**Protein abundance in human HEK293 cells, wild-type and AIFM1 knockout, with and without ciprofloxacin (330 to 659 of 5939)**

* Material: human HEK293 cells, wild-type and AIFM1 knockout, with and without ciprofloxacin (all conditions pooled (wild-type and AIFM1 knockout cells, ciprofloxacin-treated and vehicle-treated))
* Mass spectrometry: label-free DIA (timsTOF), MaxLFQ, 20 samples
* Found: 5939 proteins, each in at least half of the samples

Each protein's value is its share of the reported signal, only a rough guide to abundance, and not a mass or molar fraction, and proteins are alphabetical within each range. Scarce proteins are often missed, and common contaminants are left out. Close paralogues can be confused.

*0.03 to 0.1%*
* AAMP [Q13685]
* AARS1 [P49588]
* ABCE1 [P61221]
* ABCF2 [Q9UG63]
* ACADM [P11310]
* ACOT7 [O00154]
* ACP1 [P24666]
* ADH5 [P11766]
* AFDN [P55196]
* AFG2A [Q8NB90]
* AGK [Q53H12]
* AHCYL1 [O43865]
* ALDH9A1 [P49189]
* AMOT [Q4VCS5]
* ANKHD1 [Q8IWZ3]
* ANP32E [Q9BTT0]
* ANXA5 [P08758]
* AP1B1 [Q10567]
* AP1M1 [Q9BXS5]
* AP2M1 [Q96CW1]
* AP2S1 [P53680]
* AP3B1 [O00203]
* ARF4 [P18085]
* ARPC1A [Q92747]
* ARPC2 [O15144]
* ATP5ME [P56385]
* BLMH [Q13867]
* BTAF1 [O14981]
* BUB3 [O43684]
* C1QBP [Q07021]
* CACYBP [Q9HB71]
* CALM1/CALM2/CALM3 [P0DP23]
* CALU [O43852]
* CAND1 [Q86VP6]
* CAPN1 [P07384]
* CAPZB [P47756]
* CBFB [Q13951]
* CBR1 [P16152]
* CCT2 [P78371]
* CDC42 [P60953]
* CEPT1 [Q9Y6K0]
* CHD4 [Q14839]
* CLPB [Q9H078]
* COLGALT1 [Q8NBJ5]
* COPG1 [Q9Y678]
* CORO1B [Q9BR76]
* CPNE3 [O75131]
* CPOX [P36551]
* CPSF7 [Q8N684]
* CRKL [P46109]
* CSE1L [P55060]
* CTPS1 [P17812]
* CTSD [P07339]
* CTTN [Q14247]
* CUTA [O60888]
* DAD1 [P61803]
* DARS2 [Q6PI48]
* DCTN1 [Q14203]
* DDB1 [Q16531]
* DDX1 [Q92499]
* DDX19A [Q9NUU7]
* DDX20 [Q9UHI6]
* DDX21 [Q9NR30]
* DDX23 [Q9BUQ8]
* DDX46 [Q7L014]
* DHCR7 [Q9UBM7]
* DHX16 [O60231]
* DIS3 [Q9Y2L1]
* DLD [P09622]
* DNAJA1 [P31689]
* DNMT1 [P26358]
* DPM1 [O60762]
* DRAP1 [Q14919]
* DSP [P15924]
* DSTN [P60981]
* EIF1AX [P47813]
* EIF2S1 [P05198]
* EIF2S3 [P41091]
* EIF3F [O00303]
* EIF3G [O75821]
* EIF3H [O15372]
* EIF3I [Q13347]
* EIF3L [Q9Y262]
* EIF4G1 [Q04637]
* EIF5A [P63241]
* EML4 [Q9HC35]
* EPS15L1 [Q9UBC2]
* ERLIN2 [O94905]
* ESYT1 [Q9BSJ8]
* ETF1 [P62495]
* ETFA [P13804]
* FABP5 [Q01469]
* FAF1 [Q9UNN5]
* FAF2 [Q96CS3]
* FARSA [Q9Y285]
* FARSB [Q9NSD9]
* FHL1 [Q13642]
* FKBP3 [Q00688]
* FKBP8 [Q14318]
* FSCN1 [Q16658]
* FXR1 [P51114]
* GAPVD1 [Q14C86]
* GIGYF2 [Q6Y7W6]
* GLRX3 [O76003]
* GLUD1 [P00367]
* GNA13 [Q14344]
* GNL1 [P36915]
* GOT2 [P00505]
* GPI [P06744]
* GRB2 [P62993]
* GSPT1 [P15170]
* GSS [P48637]
* GSTM3 [P21266]
* GTF2I [P78347]
* HACD3 [Q9P035]
* HARS1 [P12081]
* HDGFL2 [Q7Z4V5]
* HDLBP [Q00341]
* HK1 [P19367]
* HNRNPA3 [P51991]
* HNRNPC [P07910]
* HNRNPDL [O14979]
* HNRNPL [P14866]
* HSD17B10 [Q99714]
* HSD17B12 [Q53GQ0]
* HSPA4 [P34932]
* HUWE1 [Q7Z6Z7]
* IGF2BP1 [Q9NZI8]
* IGF2BP3 [O00425]
* IMMT [Q16891]
* IPO7 [O95373]
* IPO9 [Q96P70]
* KCTD12 [Q96CX2]
* KHDRBS1 [Q07666]
* KIF11 [P52732]
* KPNA2 [P52292]
* LARS1 [Q9P2J5]
* LMAN1 [P49257]
* LMAN2 [Q12907]
* LRRC47 [Q8N1G4]
* LRRC59 [Q96AG4]
* LSM2 [Q9Y333]
* LSM3 [P62310]
* LSM8 [O95777]
* LUC7L [Q9NQ29]
* LUC7L3 [O95232]
* MAGED2 [Q9UNF1]
* MAGT1 [Q9H0U3]
* MAP1B [P46821]
* MARS1 [P56192]
* MCTS1 [Q9ULC4]
* MFN2 [O95140]
* MRPL37 [Q9BZE1]
* MTAP [Q13126]
* MTHFD1L [Q6UB35]
* NAP1L4 [Q99733]
* NASP [P49321]
* NCAPH [Q15003]
* NDUFS8 [O00217]
* NEK9 [Q8TD19]
* NME2 [P22392]
* NOLC1 [Q14978]
* NONO [Q15233]
* NPEPPS [P55786]
* NRAS [P01111]
* NSDHL [Q15738]
* NUDC [Q9Y266]
* NUDT5 [Q9UKK9]
* NUP93 [Q8N1F7]
* OAT [P04181]
* OGA [O60502]
* OLA1 [Q9NTK5]
* P4HB [P07237]
* PABPC4 [Q13310]
* PAFAH1B1 [P43034]
* PCM1 [Q15154]
* PDHA1 [P08559]
* PDIA4 [P13667]
* PFAS [O15067]
* PFN2 [P35080]
* PGAM1 [P18669]
* PGD [P52209]
* PITPNB [P48739]
* PLEC [Q15149]
* PLS3 [P13797]
* PMPCA [Q10713]
* PNP [P00491]
* POLD1 [P28340]
* PPAT [Q06203]
* PPM1G [O15355]
* PPP2R2A [P63151]
* PRDX5 [P30044]
* PREP [P48147]
* PRKAR2A [P13861]
* PRMT5 [O14744]
* PRPF8 [Q6P2Q9]
* PRPS1 [P60891]
* PSMA2 [P25787]
* PSMA3 [P25788]
* PSMA4 [P25789]
* PSMB1 [P20618]
* PSMB2 [P49721]
* PSMB5 [P28074]
* PSMC1 [P62191]
* PSMC3 [P17980]
* PSMD14 [O00487]
* PSMD3 [O43242]
* PSPC1 [Q8WXF1]
* PTMA [P06454]
* PUF60 [Q9UHX1]
* QARS1 [P47897]
* RAB2A [P61019]
* RAB33B [Q9H082]
* RAB35 [Q15286]
* RAB3D [O95716]
* RAB6A [P20340]
* RAC1 [P63000]
* RBBP4 [Q09028]
* RBM8A [Q9Y5S9]
* RCC1 [P18754]
* RCC2 [Q9P258]
* RNH1 [P13489]
* RNPEP [Q9H4A4]
* RO60 [P10155]
* RPA1 [P27694]
* RPL10 [P27635]
* RPL10A [P62906]
* RPL13 [P26373]
* RPL17 [P18621]
* RPL26 [P61254]
* RPL28 [P46779]
* RPL29 [P47914]
* RPL34 [P49207]
* RPL8 [P62917]
* RPL9 [P32969]
* RPLP2 [P05387]
* RPS10 [P46783]
* RPS11 [P62280]
* RPS13 [P62277]
* RPS20 [P60866]
* RPS27L [Q71UM5]
* SDHA [P31040]
* SEPTIN11 [Q9NVA2]
* SEPTIN2 [Q15019]
* SEPTIN7 [Q16181]
* SERPINH1 [P50454]
* SF3B1 [O75533]
* SLC1A5 [Q15758]
* SLC25A1 [P53007]
* SLC25A11 [Q02978]
* SLC25A4 [P12235]
* SLC3A2 [P08195]
* SMC3 [Q9UQE7]
* SMC4 [Q9NTJ3]
* SNRPD3 [P62318]
* SNRPGP15/SNRPG [A8MWD9]
* SNX2 [O60749]
* SPAG9 [O60271]
* SRRM2 [Q9UQ35]
* SRSF11 [Q05519]
* SSR1 [P43307]
* SSR3 [Q9UNL2]
* SUMO1 [P63165]
* SUMO2 [P61956]
* SUPT5H [O00267]
* TIMM23 [O14925]
* TMEM33 [P57088]
* TMPO [P42166]
* TMX1 [Q9H3N1]
* TOMM22 [Q9NS69]
* TOMM40 [O96008]
* TOP1 [P11387]
* TPM3 [P06753]
* TRIP13 [Q15645]
* TUBA4A [P68366]
* TXNDC17 [Q9BRA2]
* U2AF2 [P26368]
* UBA2 [Q9UBT2]
* UBE2D3 [P61077]
* UBE2E2 [Q96LR5]
* UBE2O [Q9C0C9]
* UBR4 [Q5T4S7]
* UPF1 [Q92900]
* USP5 [P45974]
* USP7 [Q93009]
* VARS1 [P26640]
* VAT1 [Q99536]
* WDR1 [O75083]
* XPO1 [O14980]
* YTHDF2 [Q9Y5A9]
* ZC3H15 [Q8WU90]
* ZRANB2 [O95218]

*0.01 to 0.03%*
* ACBD3 [Q9H3P7]
* ACTN1 [P12814]
* ACTR3 [P61158]
* ALDH2 [P05091]
* ARL8B [Q9NVJ2]
* DENR [O43583]
* DUT [P33316]
* ELOB [Q15370]
* G3BP1 [Q13283]
* GALK1 [P51570]
* GNL3 [Q9BVP2]
* H2BC12/H2BC12L/H2BC5/… [O60814]
* HAT1 [O14929]
* HNRNPH3 [P31942]
* HTRA2 [O43464]
* HYOU1 [Q9Y4L1]
* LAMP2 [P13473]
* MARCKSL1 [P49006]
* MATR3 [P43243]
* MLEC [Q14165]
* MYDGF [Q969H8]
* OTUB1 [Q96FW1]
* PAPSS1 [O43252]
* PGP [A6NDG6]
* PPIL4 [Q8WUA2]
* RCN1 [Q15293]
* RPL35 [P42766]
* RPS15 [P62841]
* SFXN1 [Q9H9B4]
* SLK [Q9H2G2]
* TES [Q9UGI8]
* TMEM43 [Q9BTV4]
* TPR [P12270]
* TTLL12 [Q14166]
* TUBG1 [P23258]
* UBE2M [P61081]
* UNC45A [Q9H3U1]
* YBX1 [P67809]